# Pseudomonas putida lpd3, Dihydrolipoyl dehydrogenase

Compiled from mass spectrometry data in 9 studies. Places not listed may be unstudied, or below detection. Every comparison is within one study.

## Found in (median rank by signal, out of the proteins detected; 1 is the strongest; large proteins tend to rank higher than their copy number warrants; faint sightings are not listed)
cultured cells — #1200 of 1900 (9 studies, middle half 850 to 1300)

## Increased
acetate vs glucose as carbon source, in Pseudomonas putida KT2440 wild-type strain cultures: 4.4× (n=3)

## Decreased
48 h vs 8 h in deepwell plates, in Pseudomonas putida KT2440 engineered strain 2595: 4.6× (n=3)
24 h vs 8 h in tubes, in Pseudomonas putida KT2440 engineered strain 2595: 1.5× (n=3)
48 h vs 8 h in tubes, in Pseudomonas putida KT2440 engineered strain 2595: 1.9× (n=3)